# OSBPL9 Oxysterol-binding protein in Sus scrofa

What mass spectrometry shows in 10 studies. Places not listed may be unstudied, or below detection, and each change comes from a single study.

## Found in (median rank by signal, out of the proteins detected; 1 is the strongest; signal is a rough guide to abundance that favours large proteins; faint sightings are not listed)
- pancreatic ductal organoids: no. 2000 of 8300 (1 study)
- anterior pituitary cells: no. 2000 of 6400 (1 study)
- lung: no. 2300 of 6100 (1 study)
- liver: no. 2300 of 5600 (1 study)
- granulosa cells: no. 2300 of 4300 (1 study)
- pancreas: no. 3200 of 6000 (1 study)
- endometrium: no. 3100 of 5100 (1 study)
- left atrium: no. 3300 of 5200 (1 study)
- right atrium: no. 3400 of 5200 (1 study)
- left ventricle: no. 3300 of 5000 (1 study)
- longissimus dorsi muscle: no. 3400 of 5100 (1 study)
- right ventricle: no. 3500 of 5000 (1 study)
- pituitary gland: no. 4400 of 6400 (1 study)